Rattus norvegicus Spast – Spastin [B2RYN7]

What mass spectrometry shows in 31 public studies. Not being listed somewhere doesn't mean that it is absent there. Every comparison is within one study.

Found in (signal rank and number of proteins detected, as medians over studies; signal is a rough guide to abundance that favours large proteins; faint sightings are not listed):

- spinal cord	no. 2200 of 6200 (3 studies, 1500 to 2200)
- heart primordium	no. 2600 of 7200 (1 study)
- INS-1 cells	no. 2200 of 5000 (1 study)
- cerebellar white matter	no. 2300 of 4900 (1 study)
- R28 cells	no. 2100 of 4200 (1 study)
- spermatids	no. 2200 of 4200 (1 study)
- frontal cortex	no. 2800 of 6700 (1 study)
- lateral septum	no. 2100 of 3800 (1 study)
- hippocampus	no. 2900 of 6800 (4 studies, 2600 to 4000)
- spermatocytes	no. 2300 of 4300 (1 study)
- primitive heart tube	no. 3200 of 7100 (1 study)
- submandibular gland	no. 2600 of 4700 (1 study)
- cerebellum molecular layer	no. 2800 of 5100 (1 study)
- cortical neurons	no. 2700 of 4700 (1 study)
- liver	no. 2900 of 5200 (2 studies, 2200 to 3600)
- neurointermediate lobe of pituitary	no. 3500 of 7400 (2 studies, 3500 to 3600)
- INS-1E cells	no. 4200 of 10000 (1 study)
- trigeminal ganglion	no. 2900 of 4800 (1 study)
- cardiomyocytes	no. 3300 of 5500 (1 study)
- bone marrow mesenchymal stromal cells	no. 3900 of 7300 (1 study)
- Sertoli cells	no. 3100 of 4400 (1 study)
- cultured neuronal cells	no. 3900 of 6300 (1 study)
- kidney	no. 4400 of 7600 (2 studies, 4000 to 4800)
- heart	no. 4100 of 6700 (1 study)

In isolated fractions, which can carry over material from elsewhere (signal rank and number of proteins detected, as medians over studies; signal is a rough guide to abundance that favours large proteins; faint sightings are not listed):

- brain, synaptic vesicles	no. 690 of 3200 (1 study)
- L6 myoblasts, membranes	no. 1500 of 6200 (1 study)

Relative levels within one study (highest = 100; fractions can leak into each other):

- fractions of INS-1E cells: cytoplasm 100, whole 50, membranes 22, nucleus 11

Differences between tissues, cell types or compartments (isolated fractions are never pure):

- cytoplasm vs total lysate, in Rattus norvegicus INS-1E cells: 1.5x higher (n=3)
- membrane fraction vs total lysate, in Rattus norvegicus INS-1E cells: 2.6x lower (n=3)
- nucleus vs total lysate, in Rattus norvegicus INS-1E cells: 4.5x lower (n=3)
- leg muscle vs kidney, in Rattus norvegicus: 3.8x higher (n=4)

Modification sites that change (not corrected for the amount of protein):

- S208 phosphorylation (B2RYN7): thapsigargin vs untreated, in differentiated rat L6 myotubes: quantified only in thapsigargin (n=4)